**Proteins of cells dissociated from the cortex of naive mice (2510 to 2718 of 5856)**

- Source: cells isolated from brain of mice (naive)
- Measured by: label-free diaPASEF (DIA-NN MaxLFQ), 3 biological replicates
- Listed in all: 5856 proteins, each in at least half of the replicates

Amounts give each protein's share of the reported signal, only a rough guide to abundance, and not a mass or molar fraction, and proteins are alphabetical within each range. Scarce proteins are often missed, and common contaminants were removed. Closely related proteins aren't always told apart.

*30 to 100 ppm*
- 1810024B03Rik (RIKEN cDNA 1810024B03 gene)
- Acbd6 (Acyl-CoA-binding domain-containing protein 6)
- Acp6 (Lysophosphatidic acid phosphatase type 6)
- Agpat5 (1-acyl-sn-glycerol-3-phosphate acyltransferase epsilon)
- Aip (AH receptor-interacting protein)
- Akr1b8 (Aldose reductase-related protein 2)
- Alad (Delta-aminolevulinic acid dehydratase)
- Ankrd28 (Serine/threonine-protein phosphatase 6 regulatory ankyrin repeat subunit A)
- Anp32a (Acidic leucine-rich nuclear phosphoprotein 32 family member A)
- Ap3m1 (AP-3 complex subunit mu-1)
- Apbb1 (Amyloid beta precursor protein binding family B member 1)
- App (Amyloid-beta precursor protein)
- Arc (Activity-regulated cytoskeleton-associated protein)
- Arf2 (ADP-ribosylation factor 2)
- Arhgap44 (Rho GTPase-activating protein 44)
- Asic1 (Acid-sensing ion channel 1)
- Bcap31 (B-cell receptor-associated protein 31)
- Bcl2l13 (Bcl-2-like protein 13)
- Bola2 (BolA-like protein 2)
- C2cd2l (Phospholipid transfer protein C2CD2L)
- Ca4 (Carbonic anhydrase 4)
- Cacnb1 (Voltage-dependent L-type calcium channel subunit beta-1)
- Camk1 (Calcium/calmodulin-dependent protein kinase type 1)
- Camsap3 (Calmodulin-regulated spectrin-associated protein 3)
- Carmil1 (F-actin-uncapping protein LRRC16A)
- Cbarp (Voltage-dependent calcium channel beta subunit-associated regulatory protein)
- Ccdc6 (Coiled-coil domain-containing protein 6)
- Cdh12 (Cadherin-12)
- Cep295 (Centrosomal protein of 295 kDa)
- Cep55 (Centrosomal protein of 55 kDa)
- Chm (Rab proteins geranylgeranyltransferase component A 1)
- Ciapin1 (Anamorsin)
- Clcn3 (H(+)/Cl(-) exchange transporter 3)
- Clstn1 (Calsyntenin-1)
- Cmip (C-Maf-inducing protein)
- Cnnm1 (Metal transporter CNNM1)
- Cnot11 (CCR4-NOT transcription complex subunit 11)
- Col6a3 (Collagen, type VI, alpha 3)
- Coq6 (Ubiquinone biosynthesis monooxygenase COQ6, mitochondrial)
- Cr1l (Complement component receptor 1-like protein)
- Csnk1d/Csnk1e (Casein kinase I isoform delta)
- Cst3 (Cystatin-C)
- Ctnna1 (Catenin alpha-1)
- Cygb (Cytoglobin)
- Czib (CXXC motif containing zinc binding protein)
- Dgkz (Diacylglycerol kinase zeta)
- Dhrs7 (Dehydrogenase/reductase SDR family member 7)
- Dnaja3 (DnaJ homolog subfamily A member 3, mitochondrial)
- Dnajc13 (DnaJ heat shock protein family (Hsp40) member C13)
- Dtd1 (D-aminoacyl-tRNA deacylase 1)
- Eif2s3x/Eif2s3y (Eukaryotic translation initiation factor 2 subunit 3, X-linked)
- Eif3b (Eukaryotic translation initiation factor 3 subunit B)
- Eif3e (Eukaryotic translation initiation factor 3 subunit E)
- Eif3i (Eukaryotic translation initiation factor 3 subunit I)
- Eml4 (Echinoderm microtubule-associated protein-like 4)
- Epn2 (Epsin-2)
- Erlin2 (Erlin-2)
- F2 (Prothrombin)
- Fanca (Fanconi anemia group A protein homolog)
- Flad1 (FAD synthase)
- Fli1 (Friend leukemia integration 1 transcription factor)
- Fmnl3 (Formin-like protein 3)
- Fry (Protein furry homolog)
- Fundc2 (FUN14 domain-containing protein 2)
- Gbe1 (1,4-alpha-glucan-branching enzyme)
- Glg1 (Golgi apparatus protein 1)
- Gltp (Glycolipid transfer protein)
- Gmpr2 (GMP reductase 2)
- Grm1 (Metabotropic glutamate receptor 1)
- Hars2 (Histidine--tRNA ligase, mitochondrial)
- Hdlbp (Vigilin)
- Hnrnpd (Heterogeneous nuclear ribonucleoprotein D0)
- Hnrnpm (Heterogeneous nuclear ribonucleoprotein M)
- Htra2 (Serine protease HTRA2, mitochondrial)
- Igbp1 (Immunoglobulin-binding protein 1)
- Itfg1 (T-cell immunomodulatory protein)
- Itgav (Integrin alpha-V)
- Itm2c (Integral membrane protein 2C)
- Jam3 (Junctional adhesion molecule C)
- Kif21b (Kinesin-like protein KIF21B)
- Lamp1 (Lysosome-associated membrane glycoprotein 1)
- Lamtor3 (Ragulator complex protein LAMTOR3)
- Lamtor5 (Ragulator complex protein LAMTOR5)
- Lrfn5 (Leucine-rich repeat and fibronectin type-III domain-containing protein 5)
- Mad1l1 (Mitotic spindle assembly checkpoint protein MAD1)
- Map7d1 (MAP7 domain-containing protein 1)
- Mapk10/Mapk8/Mapk9 (Mitogen-activated protein kinase 10)
- Mapk8ip3 (C-Jun-amino-terminal kinase-interacting protein 3)
- Mboat7 (Membrane-bound acylglycerophosphatidylinositol O-acyltransferase MBOAT7)
- Mcee (Methylmalonyl-CoA epimerase, mitochondrial)
- Mctp2 (Multiple C2 and transmembrane domain-containing protein 2)
- Mcur1 (Mitochondrial calcium uniporter regulator 1)
- Mfap4 (Microfibril-associated glycoprotein 4)
- Micu3 (Calcium uptake protein 3, mitochondrial)
- Mlf2 (Myeloid leukemia factor 2)
- Mogs (Mannosyl-oligosaccharide glucosidase)
- Mpp1 (55 kDa erythrocyte membrane protein)
- Mrpl17 (Large ribosomal subunit protein bL17m)
- Mrps23 (Small ribosomal subunit protein mS23)
- Mrps6 (Small ribosomal subunit protein bS6m)
- Msrb2 (Methionine-R-sulfoxide reductase B2, mitochondrial)
- Mtfr1l (Mitochondrial fission regulator 1-like)
- Mtnd1 (NADH-ubiquinone oxidoreductase chain 1)
- Mtnd4 (NADH-ubiquinone oxidoreductase chain 4)
- Mtor (Serine/threonine-protein kinase mTOR)
- Myadm (Myeloid-associated differentiation marker)
- Myo6 (Unconventional myosin-VI)
- Naca (Nascent polypeptide-associated complex subunit alpha, muscle-specific form)
- Ndufaf4 (NADH dehydrogenase [ubiquinone] 1 alpha subcomplex assembly factor 4)
- Neurog2 (Neurogenin-2)
- Nlrc4 (NLR family CARD domain-containing protein 4)
- Nomo1 (BOS complex subunit NOMO1)
- Nt5c3a (Cytosolic 5'-nucleotidase 3A)
- Nt5m (5'(3')-deoxyribonucleotidase, mitochondrial)
- Ntng1 (Netrin-G1)
- Ntrk3 (NT-3 growth factor receptor)
- Nudt16 (U8 snoRNA-decapping enzyme)
- Nup133 (Nuclear pore complex protein Nup133)
- Nup62 (Nuclear pore glycoprotein p62)
- Oga (Protein O-GlcNAcase)
- Pabpc6 (Polyadenylate-binding protein)
- Parp14 (Protein mono-ADP-ribosyltransferase PARP14)
- Pcbd1 (Pterin-4-alpha-carbinolamine dehydratase)
- Pcdh10 (Protocadherin 10)
- Pde6d (Retinal rod rhodopsin-sensitive cGMP 3',5'-cyclic phosphodiesterase subunit delta)
- Pex14 (Peroxisomal membrane protein PEX14)
- Pgs1 (CDP-diacylglycerol--glycerol-3-phosphate 3-phosphatidyltransferase, mitochondrial)
- Pik3r1 (Phosphatidylinositol 3-kinase regulatory subunit alpha)
- Pkp4 (Plakophilin-4)
- Plxna2 (Plexin-A2)
- Pon2 (Serum paraoxonase/arylesterase 2)
- Ppfia2 (Liprin-alpha-2)
- Ppif (Peptidyl-prolyl cis-trans isomerase F, mitochondrial)
- Ppp6r1 (Serine/threonine-protein phosphatase 6 regulatory subunit 1)
- Prickle2 (Prickle-like protein 2)
- Prkaa1 (5'-AMP-activated protein kinase catalytic subunit alpha-1)
- Prkaa2 (5'-AMP-activated protein kinase catalytic subunit alpha-2)
- Prmt1 (Protein arginine N-methyltransferase 1)
- Psmd4 (26S proteasome non-ATPase regulatory subunit 4)
- Pspc1 (Paraspeckle component 1)
- Ptgfrn (Prostaglandin F2 receptor negative regulator)
- Ptpre (Receptor-type tyrosine-protein phosphatase epsilon)
- Ptprg (Receptor-type tyrosine-protein phosphatase gamma)
- Ptrh2 (Peptidyl-tRNA hydrolase 2, mitochondrial)
- Rab33a (Ras-related protein Rab-33A)
- Rab9a (Ras-related protein Rab-9A)
- Rabl6 (Rab-like protein 6)
- Ralgapb (Ral GTPase-activating protein subunit beta)
- Rapgef5 (Rap guanine nucleotide exchange factor 5)
- Rexo2 (Oligoribonuclease, mitochondrial)
- Rimbp2 (RIMS-binding protein 2)
- Rmnd1 (Required for meiotic nuclear division protein 1 homolog)
- Robo2 (Roundabout homolog 2)
- Rp2 (Protein XRP2)
- Rps23 (Small ribosomal subunit protein uS12)
- Rps27/Rps27l (Small ribosomal subunit protein eS27)
- Rtcb (RNA-splicing ligase RtcB homolog)
- Ryr3/Ryr1/Ryr2 (Ryanodine receptor 3)
- Sacs (Sacsin)
- Scg3 (Secretogranin-3)
- Scg5 (Neuroendocrine protein 7B2)
- Scn4b (Sodium channel regulatory subunit beta-4)
- Scrn2 (Secernin-2)
- Sec11a (Signal peptidase complex catalytic subunit SEC11A)
- Sgsm1 (Small G protein signaling modulator 1)
- Skic8 (Superkiller complex protein 8)
- Slc12a4 (Solute carrier family 12 member 4)
- Slc23a2 (Solute carrier family 23 member 2)
- Slc25a25 (Mitochondrial adenyl nucleotide antiporter SLC25A25)
- Slc6a7 (Sodium-dependent proline transporter)
- Slc7a8 (Large neutral amino acids transporter small subunit 2)
- Slc8a3 (Sodium/calcium exchanger 3)
- Smpd3 (Sphingomyelin phosphodiesterase 3)
- Sorcs2 (VPS10 domain-containing receptor SorCS2)
- Srrt (Serrate RNA effector molecule homolog)
- Stoml2 (Stomatin-like protein 2, mitochondrial)
- Suox (Sulfite oxidase, mitochondrial)
- Sv2c (Synaptic vesicle glycoprotein 2C)
- Tbc1d17 (TBC1 domain family member 17)
- Tecpr1 (Tectonin beta-propeller repeat-containing protein 1)
- Tenm2 (Teneurin-2)
- Thsd7a (Thrombospondin type-1 domain-containing protein 7A)
- Thumpd3 (tRNA (guanine(6)-N(2))-methyltransferase THUMP3)
- Timm22 (Mitochondrial import inner membrane translocase subunit Tim22)
- Tmed7 (Transmembrane p24-trafficking protein 7)
- Tmem109 (Voltage-gated monoatomic cation channel TMEM109)
- Tnks1bp1 (182 kDa tankyrase-1-binding protein)
- Tpbg (Trophoblast glycoprotein)
- Trappc8 (Trafficking protein particle complex 8)
- Trim32 (E3 ubiquitin-protein ligase TRIM32)
- Trio (Triple functional domain protein)
- Tsfm (Elongation factor Ts, mitochondrial)
- Ttc9b (Tetratricopeptide repeat protein 9B)
- Ttyh3 (Protein tweety homolog 3)
- Tubg1/Tubg2 (Tubulin gamma-1 chain)
- Txnip (Thioredoxin-interacting protein)
- Ube2f (NEDD8-conjugating enzyme UBE2F)
- Ublcp1 (Ubiquitin-like domain-containing CTD phosphatase 1)
- Ubxn1 (UBX domain-containing protein 1)
- Ufc1 (Ubiquitin-fold modifier-conjugating enzyme 1)
- Usp24 (Ubiquitin carboxyl-terminal hydrolase 24)
- Vac14 (Protein VAC14 homolog)
- Vip (VIP peptides)
- Vps45 (Vacuolar protein sorting-associated protein 45)
- Wdr48 (WD repeat-containing protein 48)
- Wipf3 (WAS/WASL-interacting protein family member 3)
- Wipi2 (WD repeat domain phosphoinositide-interacting protein 2)
- Xkr4 (XK-related protein 4)
- Zzef1 (Zinc finger ZZ-type and EF-hand domain-containing protein 1)